Chitin-binding protein CbpD (cbpD), Pseudomonas aeruginosa

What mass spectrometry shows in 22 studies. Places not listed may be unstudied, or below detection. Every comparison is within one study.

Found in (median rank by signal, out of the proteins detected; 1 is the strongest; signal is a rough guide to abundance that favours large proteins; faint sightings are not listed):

• cultured cells; rank 410 of 2800 (12 studies, middle half 79 to 660)
• intracellular in epithelial cells (Pseudomonas aeruginosa with Homo sapiens); rank 1200 of 4200 (1 study)
• cultured cells (Pseudomonas aeruginosa with Pseudomonas phage phiKZ); rank 1200 of 3000 (2 studies, 1200 to 1300)

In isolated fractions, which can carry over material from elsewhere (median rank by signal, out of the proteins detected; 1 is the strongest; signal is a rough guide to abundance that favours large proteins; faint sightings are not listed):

• cultured cells, culture medium; rank 15 of 440 (3 studies, 1 to 18)
• cultured cells, membranes; rank 130 of 3600 (1 study)
• cultured cells, cell surface; rank 200 of 930 (1 study)
• cultured cells, soluble fraction; rank 340 of 2200 (1 study)

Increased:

• hydrogen peroxide (2 h) vs untreated 2 h control — Pseudomonas aeruginosa clinical isolate LESB58 grown in cation-adjusted Mueller-Hinton broth — 26-fold (n=4)

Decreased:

• chlorhexidine-adapted strain vs parent strain — 24 h biofilms of Pseudomonas aeruginosa clinical isolate (parent strain) — 5.2-fold (n=3)
• aztreonam (4 h) vs untreated 4 h control — Pseudomonas aeruginosa clinical isolate LESB58 grown in cation-adjusted Mueller-Hinton broth — 8.7-fold (n=4)
• carbenicillin (4 h) vs untreated 4 h control — Pseudomonas aeruginosa clinical isolate LESB58 grown in cation-adjusted Mueller-Hinton broth — 2.3-fold (n=4)
• piperacillin (4 h) vs untreated 4 h control — Pseudomonas aeruginosa clinical isolate LESB58 grown in cation-adjusted Mueller-Hinton broth — 6.2-fold (n=4)
• oxaborole-resistant mutant 5 vs wild type — Pseudomonas aeruginosa cultured in LB medium to early stationary phase — 5.2-fold (n=4)
• oxaborole-resistant mutant 7 vs wild type — Pseudomonas aeruginosa cultured in LB medium to early stationary phase — 5.5-fold (n=4)
• oxaborole-resistant mutant 10 vs wild type — Pseudomonas aeruginosa cultured in LB medium to early stationary phase — 12-fold (n=4)
• oxaborole-resistant mutant 11 vs wild type — Pseudomonas aeruginosa cultured in LB medium to early stationary phase — 21-fold (n=4)

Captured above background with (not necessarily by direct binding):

• heme probe IW02 vs DMSO — probe-labelled, biotin-enriched proteins from Pseudomonas aeruginosa PAO1 cells — 2.9-fold (n=4)
• DXPS-ABP 1 adduct pull-down vs biotin control — pull-downs from Pseudomonas aeruginosa PAO1 lysate with immobilized DXPS-ABP 1 adducts — 3.9-fold (n=3, technical repeats)